**nnrE NAD(P)H-hydrate epimerase in Nitrososphaera viennensis [A0A060HGH1]**

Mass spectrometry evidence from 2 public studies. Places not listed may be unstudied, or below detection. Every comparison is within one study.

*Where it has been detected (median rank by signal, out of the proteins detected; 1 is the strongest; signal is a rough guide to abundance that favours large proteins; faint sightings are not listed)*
* cultured cells  rank 350 of 1100 (2 studies)

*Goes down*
* 0.1 mM vs 2 mM inorganic carbon, with catalase, in Nitrososphaera viennensis strain EN76 cultures: 1.6-fold (n=9)
* 0 mM vs 0.25 mM inorganic carbon, with pyruvate, in Nitrososphaera viennensis strain EN76 cultures: 1.9-fold (n=5)
* 0.1 mM vs 0.25 mM inorganic carbon, with pyruvate, in Nitrososphaera viennensis strain EN76 cultures: 1.7-fold (n=5)